== Canx (Calnexin) in Mus musculus (entries 1 to 206 of 620) ==

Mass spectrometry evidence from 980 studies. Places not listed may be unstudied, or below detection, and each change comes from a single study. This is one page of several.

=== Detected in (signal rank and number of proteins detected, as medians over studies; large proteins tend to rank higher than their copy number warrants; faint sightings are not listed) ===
• E0771 cells — #27 of 6000 (1 study)
• NSC-34 cells — #29 of 6300 (1 study)
• Hoxb8-FL cells — #21 of 2600 (1 study)
• colon epithelium (Mus musculus with Citrobacter rodentium) — #33 of 6300 (1 study)
• spinal cord neural stem cells — #33 of 5400 (1 study)
• B16 cells — #42 of 5600 (1 study)
• MIN6 cells — #55 of 5600 (2 studies, 42 to 68)
• liver-recruited macrophages — #53 of 4600 (1 study)
• lung fibroblasts — #66 of 7100 (1 study)
• Pfa1 cells — #50 of 4100 (1 study)
• KP-1 cells — #48 of 3600 (1 study)
• skin fibroblasts — #59 of 5400 (1 study)
• lineage-negative bone marrow cells — #52 of 4000 (1 study)
• B16-F10 cells — #71 of 7400 (1 study)
• blood basophils — #57 of 3700 (1 study)
• pericytes — #68 of 5000 (1 study)
• fetal liver HSPCs — #61 of 3800 (1 study)
• cortical astrocytes — #62 of 3900 (2 studies, 60 to 64)
• liver sinusoidal endothelial cells — #82 of 6500 (1 study)
• lymph node T cells — #85 of 7000 (1 study)
• colon epithelial cells — #70 of 4700 (5 studies, 40 to 210)
• cortical GFP-negative cells — #66 of 3900 (2 studies, 48 to 84)
• pancreatic islets — #79 of 5500 (7 studies, 39 to 160)
• N9 microglia — #85 of 6300 (1 study)
• MutuDC cells — #86 of 6400 (1 study)
• LLC cells — #81 of 5500 (1 study)
• spinal cord stem cell cultures — #79 of 4900 (1 study)
• mini-oocytes — #88 of 6000 (1 study)
• astrocytes — #96 of 6800 (2 studies, 47 to 140)
• hepatoma cells — #110 of 8600 (1 study)
• AML cells — #90 of 5600 (1 study)
• Ba/F3 cells — #86 of 4900 (3 studies, 86 to 240)
• microglia — #92 of 5600 (10 studies, middle half 80 to 170)
• cardiac endothelial cells — #57 of 2100 (1 study)
• pancreatic epithelial cells — #91 of 5400 (1 study)
• intestinal juice — #24 of 360 (1 study)
• bone marrow inflammatory monocytes — #100 of 6700 (1 study)
• intestinal crypt (Paneth cell-enriched) — #40 of 1000 (1 study)
• intestinal epithelial cells — #110 of 7300 (1 study)
• cultured hippocampal neurons — #86 of 4400 (1 study)
• podocytes — #97 of 5500 (2 studies, 72 to 120)
• pancreatic cancer cells — #110 of 7100 (1 study)
• gastric epithelial cells — #88 of 4400 (1 study)
• KPK cells — #83 of 3700 (1 study)
• preosteoclasts — #100 of 5600 (1 study)
• Y1 cells — #81 of 3400 (1 study)
• γδT17 cells — #110 of 6100 (1 study)
• cortical cultures (Mus musculus with Human alphaherpesvirus 1) — #90 of 4100 (1 study)
• Neuro-2a cells — #100 of 5200 (4 studies, 32 to 190)
• intestinal villus — #46 of 1000 (1 study)
• pulmonary artery smooth muscle cells — #68 of 2200 (1 study)
• round spermatids — #110 of 6100 (2 studies, 93 to 130)
• NIH-3T3 cells — #98 of 4600 (8 studies, middle half 62 to 130)
• lymph node fibroblastic reticular cells — #77 of 2800 (1 study)
• bone marrow-derived dendritic cells (Mus musculus with Murine coronavirus) — #75 of 2600 (1 study)
• lens — #82 of 3100 (2 studies, 64 to 100)
• small intestine epithelium — #100 of 4200 (2 studies, 92 to 110)
• femur — #120 of 6200 (1 study)
• superior mesenteric artery — #78 of 2400 (1 study)
• gonadal white adipocytes — #140 of 7600 (1 study)
• dorsal root ganglion — #150 of 7900 (3 studies, 100 to 160)
• calvarial osteoblasts — #120 of 4800 (1 study)
• bEnd.3 cells — #120 of 5300 (2 studies, 61 to 180)
• intestinal organoids — #110 of 4600 (3 studies, 73 to 210)
• CGR8 cells — #130 of 6000 (1 study)
• granulosa cells — #96 of 3200 (1 study)
• cortical cultures — #88 of 2700 (2 studies, 84 to 92)
• small intestine — #130 of 6000 (2 studies, 57 to 210)
• Hoxb8 progenitor cells — #120 of 4800 (1 study)
• CLU177 cells — #110 of 4100 (1 study)
• brain endothelial cells — #96 of 3100 (7 studies, 53 to 150)
• macrophages — #130 of 5500 (2 studies, 64 to 200)
• oocytes and preimplantation embryos — #91 of 2600 (1 study)
• hematopoietic progenitor cells — #140 of 6600 (1 study)
• forearm bone — #150 of 6400 (1 study)
• peritoneal mast cells — #130 of 4700 (1 study)
• pelvis — #150 of 6100 (1 study)
• liver endothelial cells — #120 of 4100 (1 study)
• diaphragm — #150 of 6100 (1 study)
• IMG microglial cells — #170 of 7700 (2 studies, 110 to 240)
• glomerular endothelial cells — #120 of 4000 (1 study)
• gastruloids — #140 of 5000 (1 study)
• peritoneal macrophages — #160 of 6800 (1 study)
• hepatocytes — #150 of 5300 (4 studies, 73 to 460)
• fibroblasts — #160 of 6400 (2 studies, 140 to 180)
• RAW264.7 cells — #120 of 3800 (6 studies, 45 to 330)
• spleen B cells — #160 of 5900 (2 studies, 130 to 180)
• bone marrow-derived dendritic cells — #110 of 2900 (2 studies, 74 to 140)
• ovary — #170 of 6900 (2 studies, 160 to 180)
• lacrimal gland — #78 of 1500 (1 study)
• peritoneal exudate cells — #140 of 4700 (1 study)
• mast cells — #170 of 6600 (1 study)
• kidney tubules — #160 of 6100 (2 studies, 150 to 170)
• RAW264.7 cells (Mus musculus with Streptococcus suis) — #110 of 2800 (1 study)
• Th17 cells — #140 of 4600 (2 studies, 120 to 160)
• cortical neurons — #140 of 4900 (9 studies, middle half 100 to 180)
• alveolar macrophages — #130 of 4000 (1 study)
• tenocytes — #160 of 6200 (1 study)
• spinal cord macrophages — #190 of 8400 (1 study)
• primary myoblasts — #150 of 5000 (2 studies, 69 to 230)
• cerebral microvessels — #100 of 2300 (1 study)
• neural retina — #170 of 6200 (2 studies, 110 to 220)
• MH22a cells — #170 of 6300 (1 study)
• cortical projection neurons — #81 of 1400 (1 study)
• rod photoreceptors — #70 of 1100 (1 study)
• hematopoietic stem cells — #86 of 1500 (3 studies, 62 to 92)
• LM3 cells — #170 of 5800 (1 study)
• cytotoxic T cells — #180 of 6600 (5 studies, 130 to 320)
• J774A.1 cells (Mus musculus with Mycobacterium smegmatis) — #46 of 430 (1 study)
• intestinal smooth muscle — #69 of 960 (1 study)
• cancer-associated fibroblasts — #170 of 5500 (1 study)
• hippocampal neurons — #200 of 7300 (2 studies, 170 to 220)
• activated B cells — #200 of 7800 (2 studies, 170 to 240)
• embryo head — #200 of 7400 (1 study)
• Hoxb8-derived neutrophils — #150 of 3900 (1 study)
• brainstem — #170 of 5000 (2 studies, 130 to 200)
• mixed forebrain culture — #140 of 3300 (1 study)
• cortical neurons (Mus musculus with West Nile virus) — #170 of 4800 (1 study)
• cultured microglia — #200 of 7000 (1 study)
• splenic red pulp macrophages — #190 of 6400 (1 study)
• Hepa 1-6 cells — #190 of 6100 (2 studies, 99 to 280)
• proximal colon — #190 of 5900 (1 study)
• cortico-hippocampal neurons — #150 of 3800 (1 study)
• intestine — #200 of 6000 (4 studies, 63 to 240)
• glomeruli — #250 of 9700 (1 study)
• cone photoreceptors — #86 of 1100 (1 study)
• calvaria — #170 of 4600 (1 study)
• T-cell blasts — #170 of 4100 (1 study)
• jejunum — #170 of 4500 (4 studies, 63 to 320)
• retina — #140 of 3000 (16 studies, middle half 99 to 200)
• ileum — #100 of 1600 (3 studies, 92 to 180)
• TtT/GF cells — #120 of 2000 (1 study)
• distal colon — #200 of 6000 (1 study)
• embryonic fibroblasts — #180 of 4800 (26 studies, middle half 130 to 230)
• lung neutrophils — #170 of 4000 (2 studies, 160 to 180)
• neural progenitor cells — #170 of 4000 (2 studies, 140 to 190)
• orthotopic ovarian tumor — #81 of 930 (1 study)
• blood progenitor cells — #240 of 8300 (1 study)
• reprogrammed hepatocytes — #170 of 3800 (1 study)
• germinal vesicle oocytes — #170 of 3800 (2 studies, 130 to 200)
• sperm — #180 of 4200 (3 studies, 130 to 350)
• cardiac outflow tract — #220 of 6200 (1 study)
• full-grown oocytes — #160 of 3200 (2 studies, 100 to 210)
• LSK hematopoietic stem and progenitor cells — #110 of 1500 (1 study)
• nucleus pulposus — #180 of 4300 (1 study)
• bone marrow-derived macrophages — #170 of 3600 (13 studies, middle half 120 to 350)
• MPC3 cells — #140 of 2500 (1 study)
• ML-1 cells — #240 of 7000 (1 study)
• activated splenocytes — #200 of 5000 (1 study)
• prefrontal cortex — #210 of 5600 (4 studies, 120 to 360)
• suprachiasmatic nucleus — #110 of 1500 (1 study)
• Purkinje cells — #150 of 2600 (1 study)
• spleen — #220 of 6100 (13 studies, middle half 180 to 290)
• BV-2 cells — #220 of 6000 (5 studies, 120 to 420)
• spermatocytes — #240 of 7000 (1 study)
• thalamus — #210 of 5200 (2 studies, 130 to 290)
• pancreas — #200 of 4800 (4 studies, 58 to 230)
• primary hepatocytes — #210 of 4900 (2 studies, 120 to 290)
• testis — #210 of 5200 (9 studies, middle half 110 to 230)
• embryonic stem cells — #210 of 4900 (26 studies, middle half 160 to 280)
• primary neurons — #210 of 5000 (2 studies, 180 to 240)
• MII oocytes — #180 of 3800 (4 studies, 120 to 270)
• gonadal white adipose tissue — #97 of 1000 (1 study)
• Paneth cells (Mus musculus with Salmonella enterica) — #200 of 4600 (1 study)
• forebrain excitatory neurons — #210 of 4700 (1 study)
• late 2-cell embryo — #220 of 5200 (2 studies, 180 to 260)
• back skin — #180 of 3600 (1 study)
• neural stem cells — #190 of 3600 (4 studies, 120 to 310)
• thymus — #280 of 7800 (3 studies, 97 to 310)
• ventral tegmental area — #180 of 3200 (1 study)
• mesangial cells — #180 of 3500 (1 study)
• Paneth cells — #220 of 4600 (1 study)
• natural killer cells — #220 of 4600 (2 studies, 200 to 240)
• immortalized macrophages — #190 of 3400 (2 studies, 130 to 250)
• J774A.1 cells — #180 of 3200 (2 studies, 52 to 310)
• lung tumor — #230 of 5000 (2 studies, 190 to 270)
• 2-cell embryo — #140 of 1800 (2 studies, 100 to 180)
• naive CD8+ T cells — #220 of 4700 (2 studies, 160 to 280)
• C2C12 myotubes — #200 of 3700 (4 studies, 150 to 510)
• embryo — #240 of 5400 (2 studies, 200 to 290)
• MEF cells — #240 of 5100 (1 study)
• ileum (Mus musculus with Schistosoma mansoni) — #110 of 1100 (1 study)
• Th2 cells — #280 of 7200 (2 studies, 170 to 400)
• GT1-7 cells — #210 of 3700 (1 study)
• late 1-cell embryo — #250 of 5200 (2 studies, 190 to 300)
• anterior presomitic mesoderm — #300 of 7500 (1 study)
• bone marrow pro/pre-B cells — #220 of 4200 (1 study)
• head — #260 of 5800 (1 study)
• pluripotent stem cells — #290 of 7000 (1 study)
• osteoclasts — #200 of 3400 (1 study)
• kidney (Mus musculus with Mouse kidney parvovirus) — #160 of 2100 (1 study)
• aortic root — #170 of 2400 (1 study)
• CD8+ T cells — #280 of 6500 (15 studies, middle half 240 to 400)
• preCFU-E bone marrow progenitors — #240 of 4400 (1 study)
• Pfa1 embryonic fibroblasts — #160 of 1900 (1 study)
• posterior presomitic mesoderm — #310 of 7400 (1 study)
• muscle stem cells — #270 of 5900 (2 studies, 200 to 340)
• circle of Willis — #230 of 4000 (1 study)
• NCU10K cells — #220 of 3600 (1 study)
• AML12 cells — #230 of 4100 (3 studies, 140 to 280)
• somites — #320 of 7500 (1 study)
• T cells — #270 of 5100 (4 studies, 130 to 440)
• Hoxb8-derived macrophages — #270 of 5100 (2 studies, 250 to 290)
• preMegE bone marrow progenitors — #240 of 4200 (1 study)
• forebrain — #260 of 4700 (2 studies, 20 to 500)
• embryonic cerebral cortex — #300 of 6200 (2 studies, 250 to 340)